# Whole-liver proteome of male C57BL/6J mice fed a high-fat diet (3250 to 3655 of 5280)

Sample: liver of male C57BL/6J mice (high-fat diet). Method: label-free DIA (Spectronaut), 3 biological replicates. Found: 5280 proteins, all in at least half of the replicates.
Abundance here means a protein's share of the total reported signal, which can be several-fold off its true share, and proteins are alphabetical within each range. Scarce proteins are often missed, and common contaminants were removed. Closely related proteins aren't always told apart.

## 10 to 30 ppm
Abcb6, ATP-binding cassette sub-family B member 6 [Q9DC29]
Abcd2, ATP-binding cassette sub-family D member 2 [Q61285]
Acat2, Acetyl-CoA acetyltransferase, cytosolic [Q8CAY6]
Acot4, Peroxisomal succinyl-coenzyme A thioesterase [Q8BWN8]
Acsl3, Fatty acid CoA ligase Acsl3 [Q9CZW4]
Ada, Adenosine deaminase [P03958]
Adprs, ADP-ribosylhydrolase ARH3 [Q8CG72]
Agt, Angiotensinogen [P11859]
Aifm2, Ferroptosis suppressor protein 1 [Q8BUE4]
Aig1, Androgen-induced gene 1 protein [Q9D8B1]
Akap9, A-kinase anchor protein 9 [Q70FJ1]
Alcam, CD166 antigen [Q61490]
Aldoc, Fructose-bisphosphate aldolase C [P05063]
Alg1, Chitobiosyldiphosphodolichol beta-mannosyltransferase [Q921Q3]
Alyref, THO complex subunit 4 [O08583]
Ankmy2, Ankyrin repeat and MYND domain-containing protein 2 [Q3TPE9]
Ankrd27, Ankyrin repeat domain-containing protein 27 [Q3UMR0]
Ankrd28, Serine/threonine-protein phosphatase 6 regulatory ankyrin repeat subunit A [Q505D1]
Ap4b1, AP-4 complex subunit beta-1 [Q9WV76]
Apex1, DNA repair nuclease/redox regulator APEX1 [P28352]
Arhgap12, Rho GTPase-activating protein 12 [Q8C0D4]
Arhgap35, Rho GTPase-activating protein 35 [Q91YM2]
Arhgap5, Rho GTPase-activating protein 5 [P97393]
Arid2, AT-rich interactive domain-containing protein 2 [E9Q7E2]
Armc6, Armadillo repeat-containing protein 6 [Q8BNU0]
Arpp19, cAMP-regulated phosphoprotein 19 [P56212]
Atp1b3, Sodium/potassium-transporting ATPase subunit beta-3 [P97370]
Aup1, Lipid droplet-regulating VLDL assembly factor AUP1 [P70295]
Bckdk, Branched-chain alpha-ketoacid dehydrogenase kinase [O55028]
Bco1, Beta,beta-carotene 15,15'-dioxygenase [Q9JJS6]
Bfar, Bifunctional apoptosis regulator [Q8R079]
Bnip3, BCL2/adenovirus E1B 19 kDa protein-interacting protein 3 [O55003]
Bptf, Isoform of A2A654, Protein Bptf [E9Q6A7]
Bri3bp, BRI3-binding protein [Q8BXV2]
Bsdc1, BSD domain-containing protein 1 [Q80Y55]
Btaf1, B-TFIID TATA-box-binding protein-associated factor 1 [E9QAE3]
C2cd2, C2 domain-containing protein 2 [E9Q3C1]
C6, Complement component C6 [E9Q6D8]
C8a, Complement component C8 alpha chain [Q8K182]
Camk2g, Calcium/calmodulin-dependent protein kinase type II subunit gamma [Q923T9]
Capn1, Calpain-1 catalytic subunit [O35350]
Caprin1, Caprin-1 [Q60865]
Casp3, Caspase-3 [P70677]
Casp8, Caspase-8 [O89110]
Ccdc47, PAT complex subunit CCDC47 [Q9D024]
Ccser2, Serine-rich coiled-coil domain-containing protein 2 [Q3UHI0]
Cd36, Platelet glycoprotein 4 [Q08857]
Cd81, CD81 antigen [P35762]
Cdc123, Translation initiation factor eIF2 assembly protein [Q8CII2]
Cdkn2aip, CDKN2A-interacting protein [Q8BI72]
Cebpz, CCAAT/enhancer-binding protein zeta [P53569]
Cfh, Complement factor H [P06909]
Cgn, Isoform of P59242, Cingulin [E9QMC1]
Chn2, Isoform of Q80XD1, Beta-chimaerin [Q3V2R3]
Chp1, Calcineurin B homologous protein 1 [P61022]
Ciao1, Probable cytosolic iron-sulfur protein assembly protein CIAO1 [Q99KN2]
Clca3a1, Calcium-activated chloride channel regulator 3A-1 [Q9QX15]
Cnn3, Calponin-3 [Q9DAW9]
Cobll1, Cordon-bleu protein-like 1 [Q3UMF0]
Cog2, Conserved oligomeric Golgi complex subunit 2 [Q921L5]
Col6a3, Isoform of E9PWQ3, Protein Col6a3 [A0A087WS16]
Commd9, COMM domain-containing protein 9 [Q8K2Q0]
Comtd1, Catechol O-methyltransferase domain-containing protein 1 [Q8BIG7]
Coro1c, Coronin-1C [Q9WUM4]
Cox20, Cytochrome c oxidase assembly protein COX20, mitochondrial [Q9D7J4]
Cpb2, Carboxypeptidase B2 [Q9JHH6]
Crybg1, Crystallin beta-gamma domain-containing 1 [A0A0G2JG52]
Csk, Tyrosine-protein kinase CSK [P41241]
Csrp3, Cysteine and glycine-rich protein 3 [P50462]
Ctc1, CST complex subunit CTC1 [Q5SUQ9]
Ctdp1, RNA polymerase II subunit A C-terminal domain phosphatase [Q7TSG2]
Cttn, Src substrate cortactin [Q60598]
Cul4b, Cullin-4B [A2A432]
Cwf19l1, CWF19-like protein 1 [Q8CI33]
Cxxc1, CXXC-type zinc finger protein 1 [Q9CWW7]
Daam1, Disheveled-associated activator of morphogenesis 1 [Q8BPM0]
Dab2, Disabled homolog 2 [P98078]
Dapk2, Death-associated protein kinase 2 [Q8VDF3]
Dbr1, Lariat debranching enzyme [Q923B1]
Dcaf5, DDB1- and CUL4-associated factor 5 [Q80T85]
Dctn2, Dynactin subunit 2 [Q99KJ8]
Dctn4, Dynactin subunit 4 [Q8CBY8]
Ddhd1, Isoform of Q80YA3, Phospholipase DDHD1 [E9QQ38]
Ddx24, ATP-dependent RNA helicase DDX24 [Q9ESV0]
Ddx42, ATP-dependent RNA helicase DDX42 [Q810A7]
Ddx47, Probable ATP-dependent RNA helicase DDX47 [Q9CWX9]
Dennd4c, DENN domain-containing protein 4C [A6H8H2]
Dgcr8, Microprocessor complex subunit DGCR8 [Q9EQM6]
Dgkq, Diacylglycerol kinase theta [Q6P5E8]
Dhrs13, Dehydrogenase/reductase SDR family member 13 [Q5SS80]
Dhrsx, Polyprenol dehydrogenase [Q8VBZ0]
Dhx58, ATP-dependent RNA helicase DHX58 [Q99J87]
Dip2c, Isoform of E9PWR4, Dip2c protein [B2RQ71]
Dnah8, Dynein axonemal heavy chain 8 [Q91XQ0]
Dnajb2, DnaJ homolog subfamily B member 2 [Q9QYI5]
Dync1li1, Cytoplasmic dynein 1 light intermediate chain 1 [Q8R1Q8]
Dyrk1a, Dual specificity tyrosine-phosphorylation-regulated kinase 1A [Q61214]
Efhd2, EF-hand domain-containing protein D2 [Q9D8Y0]
Efr3a, Protein EFR3 homolog A [Q8BG67]
Eif2b1, Translation initiation factor eIF2B subunit alpha [Q99LC8]
Eif2b5, Translation initiation factor eIF2B subunit epsilon [Q8CHW4]
Eif2s3y, Eukaryotic translation initiation factor 2 subunit 3, Y-linked [Q9Z0N2]
Eif4e2, Eukaryotic translation initiation factor 4E type 2 [Q8BMB3]
Eif4e3, Eukaryotic translation initiation factor 4E type 3 [Q9DBB5]
Elmo3, Engulfment and cell motility protein 3 [Q8BYZ7]
Eloa, Elongin-A [Q8CB77]
Epb41l2, Band 4.1-like protein 2 [O70318]
Epg5, Ectopic P granules protein 5 homolog [Q80TA9]
Epn1, Epsin-1 [Q80VP1]
Ern1, Serine/threonine-protein kinase/endoribonuclease IRE1 [Q9EQY0]
Esyt1, Extended synaptotagmin-1 [Q3U7R1]
Etnk2, Ethanolamine kinase 2 [A7MCT6]
Exoc3, Exocyst complex component 3 [Q6KAR6]
Exoc5, Exocyst complex component 5 [Q3TPX4]
Exosc1, Exosome complex component CSL4 [Q9DAA6]
Ezr, Ezrin [P26040]
F13a1, Coagulation factor XIII A chain [Q8BH61]
F8a1, 40-kDa huntingtin-associated protein [Q00558]
Fabp4, Fatty acid-binding protein, adipocyte [P04117]
Fabp5, Fatty acid-binding protein 5 [Q05816]
Fam114a2, Protein FAM114A2 [Q8VE88]
Fam3a, Protein FAM3A [Q9D8T0]
Fbxl15, F-box/LRR-repeat protein 15 [Q91W61]
Fbxl3, F-box/LRR-repeat protein 3 [Q8C4V4]
Fbxo4, F-box only protein 4 [Q8CHQ0]
Fhip1b, FHF complex subunit HOOK-interacting protein 1B [Q3U2I3]
Fip1l1, Pre-mRNA 3'-end-processing factor FIP1 [Q9D824]
Fkbp3, Peptidyl-prolyl cis-trans isomerase FKBP3 [Q62446]
Focad, Focadhesin [A2AKG8]
Fryl, FRY-like transcription coactivator [F8VQ05]
Fto, Alpha-ketoglutarate-dependent dioxygenase FTO [Q8BGW1]
Fubp1, Isoform of Q91WJ8, Far upstream element-binding protein 1 [A0A0G2JGW9]
Galnt1, Polypeptide N-acetylgalactosaminyltransferase 1 [O08912]
Gas2, Growth arrest-specific protein 2 [P11862]
Gbp6, Guanylate-binding protein 6 [A0A0G2JDV3]
Gigyf1, GRB10-interacting GYF protein 1 [Q99MR1]
Glt1d1, Glycosyltransferase 1 domain-containing protein 1 [A4FUP9]
Gm20498, Isoform of Q9D6K5, Protein Gm20498 [E9PVN6]
Gm4756, Predicted gene 4756 [A0A140LIS8]
Golga2, Golgin subfamily A member 2 [Q921M4]
Golga3, Golgin subfamily A member 3 [P55937]
Golph3l, Golgi phosphoprotein 3-like [Q8R088]
Gpat3, Glycerol-3-phosphate acyltransferase 3 [Q8C0N2]
Gsk3b, Glycogen synthase kinase-3 beta [Q9WV60]
Gtf3c5, General transcription factor 3C polypeptide 5 [Q8R2T8]
Gys1, Glycogen [starch] synthase, muscle [Q9Z1E4]
H2-Q9, H-2 class I histocompatibility antigen, Q9 alpha chain [P14431]
Hat1, Histone acetyltransferase type B catalytic subunit [Q8BY71]
Haus6, HAUS6_N domain-containing protein [Q6NV99]
Hbb-y, Hemoglobin subunit epsilon-Y2 [P02104]
Hcfc1, Host cell factor 1 [Q61191]
Hdgf, Hepatoma-derived growth factor [P51859]
Heatr3, HEAT repeat-containing protein 3 [Q8BQM4]
Heca, Headcase domain-containing protein [Q3V1N5]
Hectd3, E3 ubiquitin-protein ligase HECTD3 [Q3U487]
Hfe, Hereditary hemochromatosis protein homolog [P70387]
Hmgn5, High mobility group nucleosome-binding domain-containing protein 5 [Q9JL35]
Hmox2, Heme oxygenase 2 [O70252]
Hnrnpul1, Heterogeneous nuclear ribonucleoprotein U-like protein 1 [Q8VDM6]
Hspa4l, Heat shock 70 kDa protein 4L [P48722]
Idua, Isoform of P48441, Alpha-L-iduronidase [D6REH5]
Ifi47, IRG-type G domain-containing protein [Q61635]
Ifih1, Interferon-induced helicase C domain-containing protein 1 [Q8R5F7]
Igf2bp2, Insulin-like growth factor 2 mRNA-binding protein 2 [Q5SF07]
Igf2r, Cation-independent mannose-6-phosphate receptor [Q07113]
Ighg3, Ig gamma-3 chain C region [P03987]
Il18, Interleukin-18 [P70380]
Ilf3, Interleukin enhancer-binding factor 3 [Q9Z1X4]
Ilvbl, 2-hydroxyacyl-CoA lyase 2 [Q8BU33]
Ints11, Integrator complex subunit 11 [Q9CWS4]
Ints8, Isoform of Q80V86, Integrator complex subunit 8 [A2API3]
Ipo8, Importin-8 [Q7TMY7]
Irs1, Insulin receptor substrate 1 [P35569]
Itm2b, Integral membrane protein 2B [O89051]
Itpr1, Inositol 1,4,5-trisphosphate-gated calcium channel ITPR1 [P11881]
Jchain, Immunoglobulin J chain [P01592]
Kdelr1, ER lumen protein-retaining receptor 1 [Q99JH8]
Kiaa2013, Uncharacterized protein KIAA2013 [Q91X21]
Kif16b, Kinesin-like protein KIF16B [B1AVY7]
Kif27, Kinesin-like protein KIF27 [Q7M6Z4]
Klhdc2, Kelch domain-containing protein 2 [Q4G5Y1]
Kptn, KICSTOR complex protein kaptin [Q8VCX6]
Ktn1, Isoform of Q61595, Kinectin [A0A087WNW3]
Lancl2, LanC-like protein 2 [Q9JJK2]
Lgalsl, Galectin-related protein [Q8VED9]
Lig3, DNA ligase 3 [P97386]
Lipe, Hormone-sensitive lipase [P54310]
Lmo7, LIM domain only 7 [E9PYF4]
Lpp, Lipoma-preferred partner homolog [Q8BFW7]
Lrrc40, Leucine-rich repeat-containing protein 40 [Q9CRC8]
Lsm2, U6 snRNA-associated Sm-like protein LSm2 [O35900]
Lsm8, U6 snRNA-associated Sm-like protein LSm8 [Q6ZWM4]
Man2b2, Epididymis-specific alpha-mannosidase [O54782]
Map2k1, Dual specificity mitogen-activated protein kinase kinase 1 [P31938]
Map7d1, MAP7 domain-containing protein 1 [A2AJI0]
Mapkap1, Target of rapamycin complex 2 subunit MAPKAP1 [Q8BKH7]
Marchf6, E3 ubiquitin-protein ligase MARCHF6 [Q6ZQ89]
Mau2, MAU2 chromatid cohesion factor homolog [Q9D2X5]
Mb, Myoglobin [P04247]
Mcm3, DNA replication licensing factor MCM3 [P25206]
Mcm3ap, Germinal-center associated nuclear protein [Q9WUU9]
Med23, Mediator of RNA polymerase II transcription subunit 23 [Q80YQ2]
Med24, Mediator of RNA polymerase II transcription subunit 24 [Q99K74]
Mettl17, Ribosome assembly protein METTL17, mitochondrial [Q3U2U7]
MGI:2136782, Bombesin receptor-activated protein C6orf89 homolog [Q99KU6]
MGI:2140466, Uncharacterized protein C1orf50 homolog [Q5EBG8]
MGI:2146908, Uncharacterized protein C6orf132 homolog [Q91Z58]
Mical1, [F-actin]-monooxygenase MICAL1 [Q8VDP3]
Mindy1, Ubiquitin carboxyl-terminal hydrolase MINDY-1 [Q76LS9]
Minpp1, Multiple inositol polyphosphate phosphatase 1 [Q9Z2L6]
Mprip, Myosin phosphatase Rho-interacting protein [P97434]
Mrpl30, Large ribosomal subunit protein uL30m [Q9D7N6]
Mrpl33, Large ribosomal subunit protein bL33m [Q9CQP0]
Mrpl34, Large ribosomal subunit protein bL34m [Q99N91]
Mrpl58, Large ribosomal subunit protein mL62 [Q8R035]
Mterf2, Transcription termination factor 2, mitochondrial [Q8BKY8]
Mtif2, Translation initiation factor IF-2, mitochondrial [Q91YJ5]
Mtx1, Metaxin-1 [P47802]
Mup20, Major urinary protein 20 [Q5FW60]
Mvk, Mevalonate kinase [Q9R008]
Myh14, Myosin-14 [Q6URW6]
Myo1f, Unconventional myosin-If [P70248]
Myo9b, Isoform of Q9QY06, Unconventional myosin-IXb [E9PWZ6]
Naa40, N-alpha-acetyltransferase 40 [Q8VE10]
Naa60, N-alpha-acetyltransferase 60 [Q9DBU2]
Nae1, NEDD8-activating enzyme E1 regulatory subunit [Q8VBW6]
Nav2, Calponin-homology (CH) domain-containing protein [V9GXT3]
Ncbp1, Nuclear cap-binding protein subunit 1 [Q3UYV9]
Ncdn, Neurochondrin [Q9Z0E0]
Ncoa3, Nuclear receptor coactivator 3 [O09000]
Ndor1, NADPH-dependent diflavin oxidoreductase 1 [A2AI05]
Ndrg3, Protein NDRG3 [Q9QYF9]
Ndst1, Bifunctional heparan sulfate N-deacetylase/N-sulfotransferase 1 [Q3UHN9]
Nelfcd, Negative elongation factor D [Q922L6]
Nherf2, Na(+)/H(+) exchange regulatory cofactor NHE-RF2 [Q9JHL1]
Nhlrc1, E3 ubiquitin-protein ligase NHLRC1 [Q8BR37]
Niban2, Protein Niban 2 [Q8R1F1]
Nmnat1, Nicotinamide/nicotinic acid mononucleotide adenylyltransferase 1 [Q9EPA7]
Nol11, Nucleolar protein 11 [Q8BJW5]
Nop14, Nucleolar protein 14 [Q8R3N1]
Nprl3, GATOR1 complex protein NPRL3 [Q8VIJ8]
Nt5dc1, 5'-nucleotidase domain-containing protein 1 [Q8C5P5]
Nubpl, Iron-sulfur cluster transfer protein NUBPL [Q9CWD8]
Nudcd1, NudC domain-containing protein 1 [Q6PIP5]
Nudcd2, NudC domain-containing protein 2 [Q9CQ48]
Nudt13, NAD(P)H pyrophosphatase NUDT13, mitochondrial [Q8JZU0]
Nudt16l1, Tudor-interacting repair regulator protein [Q8VHN8]
Nudt18, 8-oxo-dGDP phosphatase NUDT18 [Q3U2V3]
Nudt3, Diphosphoinositol polyphosphate phosphohydrolase 1 [Q9JI46]
Nup205, Nucleoporin 205 [A0A0J9YUD5]
Nup210, Nuclear pore membrane glycoprotein 210 [Q9QY81]
Ogfod2, 2-oxoglutarate and iron-dependent oxygenase domain-containing protein 2 [Q9CQ04]
Orc5, Origin recognition complex subunit 5 [Q9WUV0]
Osbpl11, Oxysterol-binding protein-related protein 11 [Q8CI95]
Otud4, OTU domain-containing protein 4 [B2RRE7]
Otud6b, Deubiquitinase OTUD6B [Q8K2H2]
Pacs2, Phosphofurin acidic cluster sorting protein 2 [Q3V3Q7]
Pacsin2, Protein kinase C and casein kinase substrate in neurons protein 2 [Q9WVE8]
Pakap, PALM2-AKAP2 fusion protein [O54931]
Pank1, Pantothenate kinase 1 [Q8K4K6]
Papola, Poly(A) polymerase alpha [Q61183]
Pard3, Partitioning defective 3 homolog [Q99NH2]
Parl, Presenilin-associated rhomboid-like protein, mitochondrial [Q5XJY4]
Pdlim1, PDZ and LIM domain protein 1 [O70400]
Pdpk1, 3-phosphoinositide-dependent protein kinase 1 [Q9Z2A0]
Pdzd8, PDZ domain-containing protein 8 [B9EJ80]
Pex11b, Peroxisomal membrane protein 11B [Q9Z210]
Pikfyve, 1-phosphatidylinositol 3-phosphate 5-kinase [Q9Z1T6]
Pitpnm2, Membrane-associated phosphatidylinositol transfer protein 2 [Q6ZPQ6]
Plin4, Perilipin-4 [O88492]
Plpp6, Polyisoprenoid diphosphate/phosphate phosphohydrolase PLPP6 [Q9D4F2]
Plxnd1, Plexin-D1 [Q3UH93]
Poglut3, Protein O-glucosyltransferase 3 [G5E897]
Polrmt, DNA-directed RNA polymerase, mitochondrial [Q8BKF1]
Pomt1, Protein O-mannosyl-transferase 1 [Q8R2R1]
Ppil2, RING-type E3 ubiquitin-protein ligase PPIL2 [Q9D787]
Ppp1r10, Serine/threonine-protein phosphatase 1 regulatory subunit 10 [Q80W00]
Ppp1r2, Protein phosphatase inhibitor 2 [Q9DCL8]
Prkaca, cAMP-dependent protein kinase catalytic subunit alpha [P05132]
Prmt1, Protein arginine N-methyltransferase 1 [Q9JIF0]
Psmb5, Proteasome subunit beta type-5 [O55234]
Psme1, Proteasome activator complex subunit 1 [P97371]
Ptar1, Protein prenyltransferase alpha subunit repeat-containing 1 [A0A494B9V8]
Ptpn23, Tyrosine-protein phosphatase non-receptor type 23 [Q6PB44]
Ptprk, Receptor-type tyrosine-protein phosphatase kappa [P35822]
Pum1, Pumilio homolog 1 [Q80U78]
Pus7, Pseudouridylate synthase 7 homolog [Q91VU7]
Pwp1, Periodic tryptophan protein 1 homolog [Q99LL5]
Pxn, Paxillin [Q8VI36]
Pycr3, Pyrroline-5-carboxylate reductase 3 [Q9DCC4]
Rab3gap1, Rab3 GTPase-activating protein catalytic subunit [Q80UJ7]
Rab3gap2, Isoform of Q8BMG7, Rab3 GTPase-activating protein non-catalytic subunit [A0A0A6YWM5]
Rab8a, Ras-related protein Rab-8A [P55258]
Rabep1, Rab GTPase-binding effector protein 1 [O35551]
Raf1, RAF proto-oncogene serine/threonine-protein kinase [Q99N57]
Rasgrp2, RAS guanyl-releasing protein 2 [Q9QUG9]
Rbbp9, Serine hydrolase RBBP9 [O88851]
Rbm15, RNA-binding protein 15 [Q0VBL3]
Rbm25, RNA-binding protein 25 [B2RY56]
Rbm8a, RNA-binding protein 8A [Q9CWZ3]
Reep5, Isoform of Q60870, Receptor expression-enhancing protein [G3X8R0]
Renbp, N-acylglucosamine 2-epimerase [P82343]
Rfk, Riboflavin kinase [Q8CFV9]
Rft1, Man(5)GlcNAc(2)-PP-dolichol translocation protein RFT1 [Q8C3B8]
Rgl3, Ral guanine nucleotide dissociation stimulator-like 3 [Q3UYI5]
Rock1, Rho-associated protein kinase 1 [P70335]
Rpl36a, Large ribosomal subunit protein eL42 [P83882]
Rprd1b, Regulation of nuclear pre-mRNA domain-containing protein 1B [Q9CSU0]
Rps5, Small ribosomal subunit protein uS7 [P97461]
Rptor, Regulatory-associated protein of mTOR [Q8K4Q0]
Rpusd4, Pseudouridylate synthase RPUSD4, mitochondrial [Q9CWX4]
Rtp3, Receptor-transporting protein 3 [Q5QGU6]
S100a10, Protein S100-A10 [P08207]
Samd4b, Protein Smaug homolog 2 [Q80XS6]
Samd9l, Sterile alpha motif domain-containing protein 9-like [Q69Z37]
Sart3, Spliceosome associated factor 3, U4/U6 recycling protein [Q9JLI8]
Sdsl, Serine dehydratase-like [Q8R238]
Selenop, Selenoprotein P [P70274]
Serpina1e, Alpha-1-antitrypsin 1-5 [Q00898]
Setdb1, Histone-lysine N-methyltransferase SETDB1 [O88974]
Sigirr, Single Ig IL-1-related receptor [Q9JLZ8]
Siglec1, Sialoadhesin [Q62230]
Slc17a2, Sodium-dependent phosphate transport protein 3 [Q5SZA1]
Slc25a32, Solute carrier family 25 member 32 [Q8BMG8]
Slc25a44, Solute carrier family 25 member 44 [Q8BGF9]
Slc30a6, Zinc transporter 6 [Q8BJM5]
Slc35c1, GDP-fucose transporter 1 [Q8BLX4]
Slc3a2, Amino acid transporter heavy chain SLC3A2 [P10852]
Slc44a2, Choline transporter-like protein 2 [Q8BY89]
Slc6a13, Sodium- and chloride-dependent GABA transporter 2 [P31649]
Slirp, SRA stem-loop-interacting RNA-binding protein, mitochondrial [Q9D8T7]
Slmap, Sarcolemmal membrane-associated protein [Q3URD3]
Smarca4, SWI/SNF-related matrix-associated actin-dependent regulator of chromatin subfamily A member 4 [Q3TKT4]
Snap29, Synaptosomal-associated protein 29 [Q9ERB0]
Snrnp27, U4/U6.U5 small nuclear ribonucleoprotein 27 kDa protein [Q8K194]
Snrpd1, Small nuclear ribonucleoprotein Sm D1 [P62315]
Snx18, Isoform of Q91ZR2, Sorting nexin [Q8C788]
Soat2, Sterol O-acyltransferase 2 [O88908]
Sp110, Sp110 nuclear body protein [Q8BVK9]
Sqle, Squalene monooxygenase [P52019]
Srd5a3, Polyprenal reductase [Q9WUP4]
Srfbp1, Serum response factor-binding protein 1 [Q9CZ91]
Srp72, Signal recognition particle subunit SRP72 [F8VQC1]
Srsf2, Serine/arginine-rich splicing factor 2 [Q62093]
Stab1, Stabilin-1 [Q8R4Y4]
Stat5b, Signal transducer and activator of transcription 5B [P42232]
Stk38, Serine/threonine-protein kinase 38 [Q91VJ4]
Stoml2, Stomatin-like protein 2, mitochondrial [Q99JB2]
Stx4, Syntaxin-4 [P70452]
Sugt1, Protein SGT1 homolog [Q9CX34]
Sumf2, Inactive C-alpha-formylglycine-generating enzyme 2 [Q8BPG6]
Sun2, SUN domain-containing protein 2 [Q8BJS4]
Syk, Tyrosine-protein kinase SYK [P48025]
Tbck, TBC domain-containing protein kinase-like protein [Q8BM85]
Tbp, TATA-box-binding protein [P29037]
Tep1, Telomerase protein component 1 [P97499]
Thoc5, THO complex subunit 5 homolog [Q8BKT7]
Tjp1, Tight junction protein 1 [P39447]
Tm9sf1, Transmembrane 9 superfamily member 1 [Q9DBU0]
Tmed1, Transmembrane emp24 domain-containing protein 1 [Q3V009]
Tmem126b, Complex I assembly factor TMEM126B, mitochondrial [Q9D1R1]
Tmem141, Transmembrane protein 141 [A2AJB2]
Tmem14a, Transmembrane protein 14A [P56983]
Tmem94, Transmembrane protein 94 [Q7TSH8]
Tmod3, Tropomodulin-3 [Q9JHJ0]
Tmx1, Thioredoxin-related transmembrane protein 1 [Q8VBT0]
Tns1, Isoform of E9Q0S6, Protein Tns1 [A0A087WQM0]
Tom1, Target of Myb1 membrane trafficking protein [O88746]
Tpcn1, Two pore calcium channel protein 1 [Q9EQJ0]
Tpm4, Tropomyosin alpha-4 chain [Q6IRU2]
Tpr, Isoform of F6ZDS4, Nuclear pore complex-associated intranuclear coiled-coil protein TPR [Q7M739]
Tra2a, Transformer-2 protein homolog alpha [Q6PFR5]
Traf2, TNF receptor-associated factor 2 [P39429]
Trappc12, Trafficking protein particle complex subunit 12 [Q8K2L8]
Trim25, E3 ubiquitin/ISG15 ligase TRIM25 [Q61510]
Trip11, GRIP domain-containing protein [E9Q512]
Trir, Telomerase RNA component interacting RNase [Q9D735]
Trnt1, CCA tRNA nucleotidyltransferase 1, mitochondrial [Q8K1J6]
Ttc1, Tetratricopeptide repeat protein 1 [Q91Z38]
Tti1, TELO2-interacting protein 1 homolog [Q91V83]
Tti2, TELO2-interacting protein 2 [Q8BGV4]
Ubtf, Nucleolar transcription factor 1 [P25976]
Ubxn7, UBX domain-containing protein 7 [Q6P5G6]
Uevld, Ubiquitin-conjugating enzyme E2 variant 3 [Q3U1V6]
Ugt2b38, UDP glucuronosyltransferase 2 family, polypeptide B38 [Q91WH2]
Unc93b1, Protein unc-93 homolog B1 [Q8VCW4]
Uprt, Uracil phosphoribosyltransferase homolog [B1AVZ0]
Urb1, Nucleolar pre-ribosomal-associated protein 1 [Q571H0]
Usp33, Ubiquitin carboxyl-terminal hydrolase 33 [Q8R5K2]
Vav2, Guanine nucleotide exchange factor VAV2 [Q60992]
Vcpip1, Deubiquitinating protein VCPIP1 [Q8CDG3]
Vps41, Vacuolar protein sorting-associated protein 41 homolog [Q5KU39]
Wapl, Wings apart-like protein homolog [Q65Z40]
Wasf2, Actin-binding protein WASF2 [Q8BH43]
Wdr26, WD repeat-containing protein 26 [Q8C6G8]
Wdr77, Methylosome protein WDR77 [Q99J09]
Wdr89, WD repeat-containing protein 89 [Q9D0R9]
Wipi2, WD repeat domain phosphoinositide-interacting protein 2 [Q80W47]
Wnk1, Serine/threonine-protein kinase WNK1 [P83741]
Wwp1, NEDD4-like E3 ubiquitin-protein ligase WWP1 [Q8BZZ3]
Xpot, Exportin-T [Q9CRT8]
Xrcc5, X-ray repair cross-complementing protein 5 [P27641]
Ywhah, 14-3-3 protein eta [P68510]
Zdhhc6, Palmitoyltransferase ZDHHC6 [Q9CPV7]
Zmiz2, Zinc finger MIZ domain-containing protein 2 [Q8CIE2]
Znf330, Zinc finger protein 330 [Q922H9]